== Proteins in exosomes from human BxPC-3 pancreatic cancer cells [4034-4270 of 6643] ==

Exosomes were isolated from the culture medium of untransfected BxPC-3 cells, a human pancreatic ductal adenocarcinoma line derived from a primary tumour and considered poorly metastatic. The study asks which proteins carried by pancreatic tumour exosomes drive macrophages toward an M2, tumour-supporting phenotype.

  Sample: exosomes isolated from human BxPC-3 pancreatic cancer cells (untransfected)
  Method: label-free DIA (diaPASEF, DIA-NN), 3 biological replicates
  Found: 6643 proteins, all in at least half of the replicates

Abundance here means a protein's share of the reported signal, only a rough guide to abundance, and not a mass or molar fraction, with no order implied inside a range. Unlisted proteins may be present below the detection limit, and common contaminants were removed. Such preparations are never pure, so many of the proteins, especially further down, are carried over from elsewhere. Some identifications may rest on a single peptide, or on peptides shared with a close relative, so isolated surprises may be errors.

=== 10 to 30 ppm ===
gene	protein	known location
ABCB7	Iron-sulfur clusters transporter ABCB7, mitochondrial	mitochondrion
ABHD16A	Phosphatidylserine lipase ABHD16A	membrane
ACOX3	Peroxisomal acyl-coenzyme A oxidase 3	peroxisome
ADAMTS15	A disintegrin and metalloproteinase with thrombospondin motifs 15	secreted and extracellular space
ADGRE2	Adhesion G protein-coupled receptor E2	cell membrane and cell projection
AHCTF1	Protein ELYS	cytoplasm and nucleus
AHCYL2	Adenosylhomocysteinase 3	cytoplasm and microsome
AMPD3	AMP deaminase 3	
ANAPC10	Anaphase-promoting complex subunit 10	
ANXA8	Annexin A8	
APCS	Serum amyloid P-component	secreted
ARFIP1	Arfaptin-1	Golgi
ARFRP1	ADP-ribosylation factor-related protein 1	Golgi
ARHGEF12	Rho guanine nucleotide exchange factor 12	cytoplasm and membrane
ARHGEF18	Rho guanine nucleotide exchange factor 18	cytoplasm and cytoskeleton
ARL11	ADP-ribosylation factor-like protein 11	
ASAP1	Arf-GAP with SH3 domain, ANK repeat and PH domain-containing protein 1	cytoplasm and membrane
ASCC2	Activating signal cointegrator 1 complex subunit 2	nucleus
ASPM	Abnormal spindle-like microcephaly-associated protein	cytoplasm and cytoskeleton
ATAD2	ATPase family AAA domain-containing protein 2	nucleus
ATP5F1D	ATP synthase F(1) complex subunit delta, mitochondrial	mitochondrion
AUH	Methylglutaconyl-CoA hydratase, mitochondrial	mitochondrion
AVL9	Late secretory pathway protein AVL9 homolog	recycling endosome and membrane
BCAM	Basal cell adhesion molecule	cell membrane
BCKDHA	2-oxoisovalerate dehydrogenase subunit alpha, mitochondrial	mitochondrion
BIN1	Myc box-dependent-interacting protein 1	nucleus and cytoplasm
C1orf21	Uncharacterized protein C1orf21	
C2CD5	C2 domain-containing protein 5	cytoplasmic vesicle membrane and cytoplasm
CANT1	Soluble calcium-activated nucleotidase 1	endoplasmic reticulum and Golgi
CCDC43	Coiled-coil domain-containing protein 43	
CCDC88A	Girdin	cell membrane and cytoplasm
CCL3	C-C motif chemokine 3	secreted
CCNL1	Cyclin-L1	nucleus and nucleoplasm
CCPG1	Cell cycle progression protein 1	cytoplasmic granule membrane
CDH13	Cadherin-13	cell membrane and cytoplasm
CDK14	Cyclin-dependent kinase 14	cell membrane and cytoplasm
CDK18	Cyclin-dependent kinase 18	
CILP2	Cartilage intermediate layer protein 2	secreted and extracellular space
CLDND1	Claudin domain-containing protein 1	cell junction and tight junction
CNNM4	Metal transporter CNNM4	cell membrane
CNOT6L	CCR4-NOT transcription complex subunit 6-like	cytoplasm and nucleus
COG1	Conserved oligomeric Golgi complex subunit 1	Golgi
COG2	Conserved oligomeric Golgi complex subunit 2	Golgi
COPS7A	COP9 signalosome complex subunit 7a	cytoplasm and nucleus
COQ5	2-methoxy-6-polyprenyl-1,4-benzoquinol methylase, mitochondrial	mitochondrion
COX20	Cytochrome c oxidase assembly protein COX20, mitochondrial	mitochondrion
COX6C	Cytochrome c oxidase subunit 6C	mitochondrion
CRAT	Carnitine O-acetyltransferase	endoplasmic reticulum and peroxisome
CRK	Adapter molecule crk	cytoplasm and cell membrane
CSF2RA	Granulocyte-macrophage colony-stimulating factor receptor subunit alpha	cell membrane and secreted
CSNK1G1	Casein kinase I isoform gamma-1	cytoplasm
DCAF1	DDB1- and CUL4-associated factor 1	cytoplasm and nucleus
DCAF13	DDB1- and CUL4-associated factor 13	nucleus and nucleolus
DDAH1	N(G),N(G)-dimethylarginine dimethylaminohydrolase 1	
DDRGK1	DDRGK domain-containing protein 1	endoplasmic reticulum
DHCR7	7-dehydrocholesterol reductase	endoplasmic reticulum
DHX37	Probable ATP-dependent RNA helicase DHX37	nucleus and nucleolus
DIS3L2	DIS3-like exonuclease 2	cytoplasm and p-body
DNAJC19	Mitochondrial import inner membrane translocase subunit TIM14	mitochondrion
DOK1	Docking protein 1	cytoplasm and nucleus
DTX3L	E3 ubiquitin-protein ligase DTX3L	cytoplasm and nucleus
DYNLRB1	Dynein light chain roadblock-type 1	cytoplasm and cytoskeleton
EBNA1BP2	Probable rRNA-processing protein EBP2	nucleus and nucleolus
EEF1AKMT1	EEF1A lysine methyltransferase 1	cytoplasm
EEF2K	Eukaryotic elongation factor 2 kinase	
EGLN1	Egl nine homolog 1	cytoplasm and nucleus
EHHADH	Peroxisomal bifunctional enzyme	peroxisome
EIF1	Eukaryotic translation initiation factor 1	cytoplasm
EIF4E2	Eukaryotic translation initiation factor 4E type 2	cytoplasm and p-body
ELOA	Elongin-A	nucleus
ENOPH1	Enolase-phosphatase E1	cytoplasm and nucleus
EPB41L3	Band 4.1-like protein 3	cytoplasm and cytoskeleton
EPDR1	Mammalian ependymin-related protein 1	lysosome and secreted
ERCC2	General transcription and DNA repair factor IIH helicase subunit XPD	nucleus and cytoplasm
EXT2	Exostosin-2	Golgi and endoplasmic reticulum
FAM114A1	Protein NOXP20	cytoplasm
FAM83H	Protein FAM83H	cytoplasm and cytoskeleton
FBXL20	F-box/LRR-repeat protein 20	cytoplasm
FBXW11	F-box/WD repeat-containing protein 11	cytoplasm and nucleus
FN3K	Fructosamine-3-kinase	
FPGT	Fucose-1-phosphate guanylyltransferase	cytoplasm
GAB2	GRB2-associated-binding protein 2	cytoplasm and cell membrane
GBP4	Guanylate-binding protein 4	Golgi and cytoplasm
GLMP	Glycosylated lysosomal membrane protein	lysosome
GNB3	G protein subunit beta 3	
GNL2	Nucleolar GTP-binding protein 2	nucleus and nucleolus
GNPAT	Dihydroxyacetone phosphate acyltransferase	peroxisome
GNPTG	N-acetylglucosamine-1-phosphotransferase subunit gamma	secreted and Golgi
GOLGA5	Golgin subfamily A member 5	Golgi
GORASP2	Golgi reassembly-stacking protein 2	Golgi and endoplasmic reticulum
GP2	Pancreatic secretory granule membrane major glycoprotein GP2	zymogen granule membrane and secreted
GPC1	Glypican-1	cell membrane and endosome
GPKOW	G-patch domain and KOW motifs-containing protein	nucleus
GPSM3	G-protein-signaling modulator 3	cytoplasm
GRK4	G protein-coupled receptor kinase 4	cytoplasm and cell cortex
HARS2	Histidine--tRNA ligase, mitochondrial	mitochondrion
HAUS5	HAUS augmin-like complex subunit 5	cytoplasm and cytoskeleton
HGSNAT	Heparan-alpha-glucosaminide N-acetyltransferase	lysosome
HIKESHI	Protein Hikeshi	cytoplasm and cytosol
HTT	Huntingtin	cytoplasm and nucleus
INPP5A	Inositol polyphosphate-5-phosphatase A	cell membrane and cell projection
IREB2	Iron-responsive element-binding protein 2	cytoplasm
ISG20L2	Interferon-stimulated 20 kDa exonuclease-like 2	nucleus and nucleolus
ISY1	Pre-mRNA-splicing factor ISY1 homolog	nucleus
JMJD1C	Probable JmjC domain-containing histone demethylation protein 2C	nucleus
KCNJ2	Inward rectifier potassium channel 2	cell membrane and sarcolemma
LARS2	Leucine--tRNA ligase, mitochondrial	mitochondrion
LBR	Delta(14)-sterol reductase LBR	nucleus and endoplasmic reticulum
LEMD2	LEM domain-containing protein 2	nucleus and cytoplasm
LENG8	Leukocyte receptor cluster member 8	
LIMD2	LIM domain-containing protein 2	cytoplasm and nucleus
LRWD1	Leucine-rich repeat and WD repeat-containing protein 1	nucleus and chromosome
LZIC	Protein LZIC	
MAN1B1	Endoplasmic reticulum mannosyl-oligosaccharide 1,2-alpha-mannosidase	endoplasmic reticulum
MAPKAP1	Target of rapamycin complex 2 subunit MAPKAP1	cell membrane and endoplasmic reticulum
MBD2	Methyl-CpG-binding domain protein 2	nucleus and chromosome
MED12	Mediator of RNA polymerase II transcription subunit 12	nucleus
MED13L	Mediator of RNA polymerase II transcription subunit 13-like	nucleus
MEPCE	7SK snRNA methylphosphate capping enzyme	nucleus
MICAL2	[F-actin]-monooxygenase MICAL2	nucleus and cytoplasm
MICALL1	MICAL-like protein 1	recycling endosome membrane and late endosome membrane
MKRN2	E3 ubiquitin-protein ligase makorin-2	cytoplasm and nucleus
MMUT	Methylmalonyl-CoA mutase, mitochondrial	mitochondrion and cytoplasm
MORC3	MORC family CW-type zinc finger protein 3	nucleus and nucleoplasm
MRI1	Methylthioribose-1-phosphate isomerase	nucleus and cytoplasm
MRPL24	Large ribosomal subunit protein uL24m	mitochondrion
MRPL46	Large ribosomal subunit protein mL46	mitochondrion
MRPS12	Small ribosomal subunit protein uS12m	mitochondrion
MRPS7	Small ribosomal subunit protein uS7m	mitochondrion
MSRA	Mitochondrial peptide methionine sulfoxide reductase	mitochondrion and cytoplasm
MT-CO1	Cytochrome c oxidase subunit 1	mitochondrion
MTMR9	Myotubularin-related protein 9	cytoplasm and cell projection
MVK	Mevalonate kinase	cytoplasm and peroxisome
MYH10	Myosin-10	cell projection and lamellipodium
MZT1	Mitotic-spindle organizing protein 1	cytoplasm and cytoskeleton
NABP2	SOSS complex subunit B1	nucleus
NCOA4	Nuclear receptor coactivator 4	cytoplasmic vesicle and autophagosome
NDUFA8	NADH dehydrogenase [ubiquinone] 1 alpha subcomplex subunit 8	mitochondrion
NDUFAF3	NADH dehydrogenase [ubiquinone] 1 alpha subcomplex assembly factor 3	nucleus and mitochondrion
NDUFAF4	NADH dehydrogenase [ubiquinone] 1 alpha subcomplex assembly factor 4	mitochondrion and membrane
NLRP5	NACHT, LRR and PYD domains-containing protein 5	cytoplasm and cytoplasmic vesicle
NMRAL1	NmrA-like family domain-containing protein 1	cytoplasm and perinuclear region
NOL9	Polynucleotide 5'-hydroxyl-kinase NOL9	nucleus and nucleolus
NQO2	Ribosyldihydronicotinamide dehydrogenase [quinone]	cytoplasm
NRDE2	Nuclear exosome regulator NRDE2	nucleus and nucleolus
NRROS	Transforming growth factor beta activator LRRC33	cell membrane and endoplasmic reticulum
NT5C3A	Cytosolic 5'-nucleotidase 3A	cytoplasm and endoplasmic reticulum
NUDT3	Diphosphoinositol polyphosphate phosphohydrolase 1	cytoplasm and nucleus
NVL	Nuclear valosin-containing protein-like	nucleus and nucleoplasm
NXN	Nucleoredoxin	cytoplasm and cytosol
OPLAH	5-oxoprolinase	cytoplasm and cytosol
OTUD4	OTU domain-containing protein 4	cytoplasm and nucleus
OTUD6B	Deubiquitinase OTUD6B	
PAN2	PAN2-PAN3 deadenylation complex catalytic subunit PAN2	cytoplasm and p-body
PBRM1	Protein polybromo-1	nucleus
PCYT1A	Choline-phosphate cytidylyltransferase A	cytoplasm and cytosol
PHLDA1	Pleckstrin homology-like domain family A member 1	cytoplasm and cytoplasmic vesicle
PIH1D1	PIH1 domain-containing protein 1	nucleus
PIKFYVE	1-phosphatidylinositol 3-phosphate 5-kinase	endosome membrane and early endosome membrane
PIP5K1A	Phosphatidylinositol 4-phosphate 5-kinase type-1 alpha	cell membrane and cytoplasm
PKN2	Serine/threonine-protein kinase N2	cytoplasm and nucleus
PLAU	Urokinase-type plasminogen activator	secreted
PLD1	Phospholipase D1	cytoplasm and perinuclear region
PLGRKT	Plasminogen receptor (KT)	cell membrane
POLDIP2	Polymerase delta-interacting protein 2	mitochondrion and nucleus
POLR3B	DNA-directed RNA polymerase III subunit RPC2	nucleus and cytoplasm
PPAN	Suppressor of SWI4 1 homolog	nucleus and nucleolus
PPFIA1	Liprin-alpha-1	cytoplasm and cell cortex
PPIL3	Peptidyl-prolyl cis-trans isomerase-like 3	
PPM1A	Protein phosphatase 1A	nucleus and cytoplasm
PPM1B	Protein phosphatase 1B	cytoplasm and cytosol
PRNP	Major prion protein	cell membrane and Golgi
PTK2	Focal adhesion kinase 1	cell junction and focal adhesion
Q6ZSR9	Uncharacterized protein FLJ45252	
QRICH1	Transcriptional regulator QRICH1	nucleus and cytoplasm
RAB12	Ras-related protein Rab-12	recycling endosome membrane and lysosome
RAB34	Ras-related protein Rab-34	cytoplasm and Golgi
RAB3IL1	Guanine nucleotide exchange factor for Rab-3A	
RABGAP1	Rab GTPase-activating protein 1	cytoplasm and cytosol
RASAL2	RAS protein activator like 2	
RASSF5	Ras association domain-containing protein 5	cytoplasm and cytoskeleton
RCN2	Reticulocalbin-2	endoplasmic reticulum
RDH10	Retinol dehydrogenase 10	microsome membrane and endoplasmic reticulum
REXO2	Oligoribonuclease, mitochondrial	mitochondrion and cytoplasm
RHOT2	Mitochondrial Rho GTPase 2	mitochondrion
RIDA	2-iminobutanoate/2-iminopropanoate deaminase	cytoplasm and nucleus
RNF11	RING finger protein 11	early endosome and recycling endosome
RNF31	E3 ubiquitin-protein ligase RNF31	cytoplasm
RNF7	RING-box protein 2	cytoplasm and nucleus
RP9	Retinitis pigmentosa 9 protein	nucleus
RPF1	Ribosome production factor 1	nucleus and nucleolus
RPRD1A	Regulation of nuclear pre-mRNA domain-containing protein 1A	nucleus
SAA4	Serum amyloid A-4 protein	secreted
SCAF8	SR-related and CTD-associated factor 8	nucleus
SCO2	Protein SCO2 homolog, mitochondrial	mitochondrion
SCYL2	SCY1-like protein 2	cytoplasmic vesicle and clathrin-coated vesicle
SDAD1	Protein SDA1 homolog	nucleus and nucleolus
SEC23A	Protein transport protein Sec23A	cytoplasmic vesicle and copii-coated vesicle membrane
SLC19A1	Reduced folate transporter	cell membrane and apical cell membrane
SLC25A11	Mitochondrial 2-oxoglutarate/malate carrier protein	mitochondrion
SLC25A19	Mitochondrial thiamine pyrophosphate carrier	mitochondrion
SLC27A2	Long-chain fatty acid transport protein 2	endoplasmic reticulum and peroxisome
SLC38A10	Solute carrier family 38 member 10	membrane
SLU7	Pre-mRNA-splicing factor SLU7	nucleus and cytoplasm
SMAD4	Mothers against decapentaplegic homolog 4	cytoplasm and nucleus
SMG8	Nonsense-mediated mRNA decay factor SMG8	
SMG9	Nonsense-mediated mRNA decay factor SMG9	
SP1	Transcription factor Sp1	nucleus and cytoplasm
SRCAP	Helicase SRCAP	nucleus
STX18	Syntaxin-18	endoplasmic reticulum and Golgi
STX5	Syntaxin-5	endoplasmic reticulum and Golgi
SULT1E1	Sulfotransferase 1E1	cytoplasm and cytosol
SUPV3L1	ATP-dependent RNA helicase SUPV3L1, mitochondrial	nucleus and mitochondrion
TAF6	Transcription initiation factor TFIID subunit 6	nucleus
TECPR1	Tectonin beta-propeller repeat-containing protein 1	cytoplasmic vesicle and autophagosome membrane
TIA1	Cytotoxic granule associated RNA binding protein TIA1	nucleus and cytoplasm
TMT1A	Thiol S-methyltransferase TMT1A	lipid droplet and endoplasmic reticulum
TNIK	TRAF2 and NCK-interacting protein kinase	nucleus and cytoplasm
TP53BP1	TP53-binding protein 1	nucleus and chromosome
TRAPPC9	Trafficking protein particle complex subunit 9	Golgi and endoplasmic reticulum
TRIM65	E3 ubiquitin-protein ligase TRIM65	cytoplasm
TRIOBP	TRIO and F-actin-binding protein	nucleus and cytoplasm
TRMT61A	tRNA (adenine(58)-N(1))-methyltransferase catalytic subunit TRMT61A	nucleus
TTF2	Transcription termination factor 2	cytoplasm and nucleus
UBL4A	Ubiquitin-like protein 4A	cytoplasm and cytosol
UGCG	Ceramide glucosyltransferase	Golgi
USP16	Ubiquitin carboxyl-terminal hydrolase 16	nucleus and cytoplasm
VAMP4	Vesicle-associated membrane protein 4	Golgi
VPS52	Vacuolar protein sorting-associated protein 52 homolog	Golgi and endosome membrane
WDR35	WD repeat-containing protein 35	cytoplasm and cytoskeleton
YARS2	Tyrosine--tRNA ligase, mitochondrial	mitochondrion
YIPF3	Protein YIPF3	cell membrane and cytoplasm
YPEL5	Protein yippee-like 5	nucleus and cytoplasm
YTHDF1	YTH domain-containing family protein 1	cytoplasm and p-body
ZEB2	Zinc finger E-box-binding homeobox 2	nucleus and chromosome
ZNF326	DBIRD complex subunit ZNF326	nucleus
ZNFX1	NFX1-type zinc finger-containing protein 1	mitochondrion and cytoplasm